AP complex subunit sigma (PF3D7_1118100), Plasmodium falciparum [Q8III7]

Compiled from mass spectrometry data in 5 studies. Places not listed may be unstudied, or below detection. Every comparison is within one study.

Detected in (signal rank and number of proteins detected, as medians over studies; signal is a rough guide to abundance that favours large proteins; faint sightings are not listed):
- gametocytes	#1000 of 4300 (1 study)
- asexual blood stage (Plasmodium falciparum with Homo sapiens)	#1400 of 5900 (1 study)
- cultured cells	#1300 of 3800 (2 studies, 1200 to 1500)
- stage V gametocytes	#1100 of 2300 (1 study)

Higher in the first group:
- Plasmodium falciparum IGP2 gametocytes in cultured human red blood cells | DPL deletion vs wild type, day 9 | 1.6× (n=4)

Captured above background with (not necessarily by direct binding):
- streptavidin pull-downs from asynchronous blood-stage Plasmodium falciparum parasites with endogenously tagged AP1 mu subunit and C-terminally fused miniTurbo | rapalog vs no rapalog (C-terminal miniTurbo) | 16× (n=2)
- streptavidin pull-downs from asynchronous blood-stage Plasmodium falciparum parasites with endogenously tagged AP1 mu subunit and N-terminally fused miniTurbo | rapalog vs no rapalog (N-terminal miniTurbo) | 24× (n=2)